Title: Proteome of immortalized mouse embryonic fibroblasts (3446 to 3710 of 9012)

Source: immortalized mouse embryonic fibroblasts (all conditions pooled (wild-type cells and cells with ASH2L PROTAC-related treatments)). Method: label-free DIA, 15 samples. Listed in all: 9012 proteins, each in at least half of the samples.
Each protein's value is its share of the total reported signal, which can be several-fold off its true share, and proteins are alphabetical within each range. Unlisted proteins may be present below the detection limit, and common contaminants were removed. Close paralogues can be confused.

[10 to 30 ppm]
Aars2 (Alanine--tRNA ligase, mitochondrial); Acad8 (Isobutyryl-CoA dehydrogenase, mitochondrial); Acat2 (Acetyl-CoA acetyltransferase, cytosolic); Acsf2 (Medium-chain acyl-CoA ligase ACSF2, mitochondrial); Acy1 (Aminoacylase-1); Adnp (Activity-dependent neuroprotector homeobox protein); Aff4 (AF4/FMR2 family member 4); Ago1 (Protein argonaute-1); Agpat5 (1-acyl-sn-glycerol-3-phosphate acyltransferase epsilon); Ahsa2 (Activator of 90 kDa heat shock protein ATPase homolog 2); Aif1l (Allograft inflammatory factor 1-like); Ak6 (Adenylate kinase isoenzyme 6); Akap8 (A-kinase anchor protein 8); Aldh6a1 (Methylmalonate-semialdehyde/malonate-semialdehyde dehydrogenase [acylating], mitochondrial); Alg8 (Dolichyl pyrophosphate Glc1Man9GlcNAc2 alpha-1,3-glucosyltransferase); Ankle2 (Ankyrin repeat and LEM domain-containing protein 2); Ankrd13a (Ankyrin repeat domain-containing protein 13A); Ankrd17 (Ankyrin repeat domain-containing protein 17); Arid2 (AT-rich interactive domain-containing protein 2); Atg5 (Autophagy protein 5); Atp6v1d (V-type proton ATPase subunit D); Aup1 (Lipid droplet-regulating VLDL assembly factor AUP1); Bcl10 (B-cell lymphoma/leukemia 10); Bet1 (BET1 homolog); Bod1l (Biorientation of chromosomes in cell division protein 1-like 1); Bola3 (BolA-like protein 3); Cachd1 (VWFA and cache domain-containing protein 1).
Ccdc134 (Coiled-coil domain-containing protein 134); Ccndbp1 (Cyclin-D1-binding protein 1); Ccnyl1 (Cyclin-Y-like protein 1); Cdc45 (Cell division control protein 45 homolog); Cenpf (Centromere protein F); Cep170 (Centrosomal protein of 170 kDa); Cep55 (Centrosomal protein of 55 kDa); Cert1 (Ceramide transfer protein); Cfap36 (Cilia- and flagella-associated protein 36); Chchd6 (MICOS complex subunit Mic25); Ciao2b (Cytosolic iron-sulfur assembly component 2B); Cobll1 (Cordon-bleu protein-like 1); Cog2 (Conserved oligomeric Golgi complex subunit 2); Col11a1 (Collagen alpha-1(XI) chain); Col2a1 (Collagen alpha-1(II) chain); Col8a1 (Collagen alpha-1(VIII) chain); Coq9 (Ubiquinone biosynthesis protein COQ9, mitochondrial); Cpe (Carboxypeptidase E); Cpped1 (Serine/threonine-protein phosphatase CPPED1); Cpsf7 (Cleavage and polyadenylation specificity factor subunit 7); Crot (Peroxisomal carnitine O-octanoyltransferase); Csnk1d (Casein kinase I isoform delta); Ctdp1 (RNA polymerase II subunit A C-terminal domain phosphatase); Ctnnbl1 (Beta-catenin-like protein 1); Cwf19l1 (CWF19-like protein 1); Dcp1a (mRNA-decapping enzyme 1A); Ddi2 (Protein DDI1 homolog 2).
Ddx20 (Probable ATP-dependent RNA helicase DDX20); Dhcr24 (Delta(24)-sterol reductase); Dhrs4 (Dehydrogenase/reductase SDR family member 4); Dipk2a (Divergent protein kinase domain 2A); Dnajc25 (DnaJ homolog subfamily C member 25); Dynlt3 (Dynein light chain Tctex-type 3); Dzip3 (E3 ubiquitin-protein ligase DZIP3); Ecsit (Evolutionarily conserved signaling intermediate in Toll pathway, mitochondrial); Eed (Polycomb protein EED); Eif2ak4 (eIF-2-alpha kinase GCN2); Eloa (Elongin-A); Emilin1 (EMILIN-1); Eml1 (Echinoderm microtubule-associated protein-like 1); Epb41l1 (Band 4.1-like protein 1); Ercc6l (DNA excision repair protein ERCC-6-like); Exosc10 (Exosome complex component 10); Exosc5 (Exosome complex component RRP46); Exosc6 (Exosome complex component MTR3); Fam114a2 (Protein FAM114A2); Fth1 (Ferritin heavy chain); Gabarapl1 (Gamma-aminobutyric acid receptor-associated protein-like 1); Gclc (Glutamate--cysteine ligase catalytic subunit); Gemin4 (Gem (Nuclear organelle) associated protein 4); Ggact (Gamma-glutamylaminecyclotransferase); Ggcx (Vitamin K-dependent gamma-carboxylase); Glmp (Glycosylated lysosomal membrane protein); Gnb4 (Guanine nucleotide-binding protein subunit beta-4).
Gnpda2 (Glucosamine-6-phosphate deaminase 2); Grk2 (Beta-adrenergic receptor kinase 1); Gstm3 (Glutathione S-transferase Mu 3); Gstm5 (Glutathione S-transferase Mu 5); Gtf2e2 (General transcription factor IIE subunit 2); Gtf2i (General transcription factor II-I); Hdac7 (Histone deacetylase 7); Hdhd2 (Haloacid dehalogenase-like hydrolase domain-containing protein 2); Hectd4 (HECT domain E3 ubiquitin protein ligase 4); Herc4 (Probable E3 ubiquitin-protein ligase HERC4); Hspa13 (Heat shock 70 kDa protein 13); Ibtk (Inhibitor of Bruton tyrosine kinase); Ift22 (Intraflagellar transport protein 22 homolog); Insr (Insulin receptor); Itpr3 (Inositol 1,4,5-trisphosphate-gated calcium channel ITPR3); Iws1 (Protein IWS1 homolog); Jam3 (Junctional adhesion molecule C); Kat5 (Histone acetyltransferase KAT5); Kbtbd4 (Kelch repeat and BTB domain-containing protein 4); Kdelr1 (ER lumen protein-retaining receptor 1); Kdelr2 (ER lumen protein-retaining receptor 2); Kiaa2013 (Uncharacterized protein KIAA2013); Kif15 (Kinesin-like protein KIF15); Kif3a (Kinesin-like protein KIF3A); Lactb2 (Endoribonuclease LACTB2); Lamb2 (Laminin subunit beta-2); Lancl2 (LanC-like protein 2).
Lars2 (Probable leucine--tRNA ligase, mitochondrial); Lclat1 (Lysocardiolipin acyltransferase 1); Ldhb (L-lactate dehydrogenase B chain); Lig4 (DNA ligase 4); Llph (Protein LLP homolog); Lrrc40 (Leucine-rich repeat-containing protein 40); Mak16 (Protein MAK16 homolog); Man1a1 (Mannosyl-oligosaccharide 1,2-alpha-mannosidase IA); Man1b1 (Endoplasmic reticulum mannosyl-oligosaccharide 1,2-alpha-mannosidase); Map1a (Microtubule-associated protein 1A); Map2 (Microtubule-associated protein 2); Mcmbp (Mini-chromosome maintenance complex-binding protein); Mdp1 (Magnesium-dependent phosphatase 1); Med1 (Mediator of RNA polymerase II transcription subunit 1); Mettl2 (tRNA N(3)-cytidine methyltransferase METTL2); Mfsd10 (Major facilitator superfamily domain-containing protein 10); Mlf2 (Myeloid leukemia factor 2); Mms19 (MMS19 nucleotide excision repair protein homolog); Mob2 (MOB kinase activator 2); Morf4l1 (Mortality factor 4-like protein 1); Mpdu1 (Mannose-P-dolichol utilization defect 1 protein); Mrpl11 (Large ribosomal subunit protein uL11m); Mrpl17 (Large ribosomal subunit protein bL17m); Mrpl38 (Large ribosomal subunit protein mL38); Mrpl41 (Large ribosomal subunit protein mL41); Mrpl57 (Large ribosomal subunit protein mL63); Mrpl9 (Large ribosomal subunit protein bL9m).
Mrps11 (Small ribosomal subunit protein uS11m); Mrps15 (Small ribosomal subunit protein uS15m); Mrps33 (Small ribosomal subunit protein mS33); Mrps35 (Small ribosomal subunit protein mS35); Mrtfa (Myocardin-related transcription factor A); Msh6 (DNA mismatch repair protein Msh6); Msto1 (Protein misato homolog 1); Mtcl2 (Microtubule cross-linking factor 2); Mtf2 (Metal-response element-binding transcription factor 2); Nagk (N-acetyl-D-glucosamine kinase); Ncor2 (Nuclear receptor corepressor 2); Ndc1 (Nucleoporin NDC1); Nde1 (Nuclear distribution protein nudE homolog 1); Necap1 (Adaptin ear-binding coat-associated protein 1); Nfkb1 (Nuclear factor NF-kappa-B p105 subunit); Nit1 (Deaminated glutathione amidase); Nkiras2 (NF-kappa-B inhibitor-interacting Ras-like protein 2); Nol11 (Nucleolar protein 11); Nsrp1 (Nuclear speckle splicing regulatory protein 1); Nxt2 (NTF2-related export protein 2); Orc1 (Origin recognition complex subunit 1); Ormdl3 (ORM1-like protein 3); Osbpl8 (Oxysterol-binding protein-related protein 8); Osbpl9 (Oxysterol-binding protein-related protein 9); Osmr (Oncostatin-M-specific receptor subunit beta); Oxa1l (Mitochondrial inner membrane protein OXA1L); Paxbp1 (PAX3- and PAX7-binding protein 1).
Pcbp4 (Poly(rC)-binding protein 4); Pde6d (Retinal rod rhodopsin-sensitive cGMP 3',5'-cyclic phosphodiesterase subunit delta); Piezo1 (Piezo-type mechanosensitive ion channel component 1); Pigt (GPI-anchor transamidase component PIGT); Pkn1 (Serine/threonine-protein kinase N1); Plcg2 (1-phosphatidylinositol 4,5-bisphosphate phosphodiesterase gamma-2); Plekho2 (Pleckstrin homology domain-containing family O member 2); Pms2 (Mismatch repair endonuclease PMS2); Polr2j (DNA-directed RNA polymerase II subunit RPB11); Ppp1r10 (Serine/threonine-protein phosphatase 1 regulatory subunit 10); Ppp1r12c (Protein phosphatase 1 regulatory subunit 12C); Ppp4r2 (Serine/threonine-protein phosphatase 4 regulatory subunit 2); Pqbp1 (Polyglutamine-binding protein 1); Prpf3 (U4/U6 small nuclear ribonucleoprotein Prp3); Psme3ip1 (PSME3-interacting protein); Psmg2 (Proteasome assembly chaperone 2); Ptdss2 (Phosphatidylserine synthase 2); Ptges2 (Prostaglandin E synthase 2); Ptgr3 (Prostaglandin reductase-3); Ptrhd1 (Putative peptidyl-tRNA hydrolase PTRHD1); Q8WUR0 (Protein C19orf12 homolog); Q9CYI0 (Protein Njmu-R1); Rab11fip5 (Rab11 family-interacting protein 5); Rad51 (DNA repair protein RAD51 homolog 1); Rap2b (Ras-related protein Rap-2b); Rbm22 (Pre-mRNA-splicing factor RBM22); Rgs17 (Regulator of G-protein signaling 17).
Rmdn1 (Regulator of microtubule dynamics protein 1); Rmnd1 (Required for meiotic nuclear division protein 1 homolog); Rnf14 (E3 ubiquitin-protein ligase RNF14); Rnf20 (E3 ubiquitin-protein ligase BRE1A); Rpap3 (RNA polymerase II-associated protein 3); Rprd1b (Regulation of nuclear pre-mRNA domain-containing protein 1B); Rrp7a (Ribosomal RNA-processing protein 7 homolog A); Rsl24d1 (Probable ribosome biogenesis protein RLP24); Rtl8b (CAAX box 1 homolog A (Human)); Scamp1 (Secretory carrier-associated membrane protein 1); Scarf2 (Scavenger receptor class F member 2); Scd1 (Acyl-CoA desaturase 1); Sdc3 (Syndecan-3); Selenoo (Protein adenylyltransferase SelO, mitochondrial); Serpinf1 (Pigment epithelium-derived factor); Sestd1 (SEC14 domain and spectrin repeat-containing protein 1); Shc1 (SHC-transforming protein 1); Sik3 (Serine/threonine-protein kinase SIK3); Slc25a22 (Mitochondrial glutamate carrier 1); Slc35a2 (UDP-galactose translocator); Slc38a1 (Sodium-coupled neutral amino acid symporter 1); Slc7a2 (Cationic amino acid transporter 2); Slk (STE20-like serine/threonine-protein kinase); Sltm (SAFB-like transcription modulator); Slx9 (Ribosome biogenesis protein SLX9 homolog); Smpdl3a (Cyclic GMP-AMP phosphodiesterase SMPDL3A); Snx16 (Sorting nexin-16).
Sorcs2 (VPS10 domain-containing receptor SorCS2); Srgap2 (SLIT-ROBO Rho GTPase-activating protein 2); Stk26 (Serine/threonine-protein kinase 26); Ston1 (Stonin-1); Suz12 (Polycomb protein Suz12); Tab2 (TGF-beta-activated kinase 1 and MAP3K7-binding protein 2); Tanc1 (Protein TANC1); Tcf20 (Transcription factor 20); Tfam (Transcription factor A, mitochondrial); Thada (tRNA (32-2'-O)-methyltransferase regulator THADA); Thg1l (Probable tRNA(His) guanylyltransferase); Tkfc (Triokinase/FMN cyclase); Tmem205 (Transmembrane protein 205); Tmem41b (Transmembrane protein 41B); Tnc (Tenascin); Tnfrsf10b (Tumor necrosis factor receptor superfamily member 10B); Tom1l2 (TOM1-like protein 2); Trappc13 (Trafficking protein particle complex subunit 13); Trappc5 (Trafficking protein particle complex subunit 5); Trpc4ap (Short transient receptor potential channel 4-associated protein); Tsc22d2 (TSC22 domain family protein 2); Tsc22d4 (TSC22 domain family protein 4); Tspan3 (Tetraspanin-3); Ttc9c (Tetratricopeptide repeat protein 9C); Tubgcp2 (Gamma-tubulin complex component 2); Ubac2 (Ubiquitin-associated domain-containing protein 2); Ubl7 (Ubiquitin-like protein 7).
Ubqln4 (Ubiquilin-4); Uck1 (Uridine-cytidine kinase 1); Uqcr11 (Cytochrome b-c1 complex subunit 10); Usp10 (Ubiquitin carboxyl-terminal hydrolase 10); Vac14 (Protein VAC14 homolog); Vamp2 (Vesicle-associated membrane protein 2); Vcan (Versican core protein); Vma12 (Vacuolar ATPase assembly protein VMA12); Vps33a (Vacuolar protein sorting-associated protein 33A); Vps36 (Vacuolar protein-sorting-associated protein 36); Vps45 (Vacuolar protein sorting-associated protein 45); Wdr18 (WD repeat-containing protein 18); Wdr46 (WD repeat-containing protein 46); Wdr70 (WD repeat-containing protein 70); Wdr74 (WD repeat-containing protein 74); Wwc2 (Protein WWC2); Zbtb8os (Protein archease); Zc3h18 (Zinc finger CCCH domain-containing protein 18); Zc3h7a (Zinc finger CCCH type containing 7 A); Zcchc9 (Zinc finger CCHC domain-containing protein 9); Zfand6 (AN1-type zinc finger protein 6); Znf512 (Zinc finger protein 512).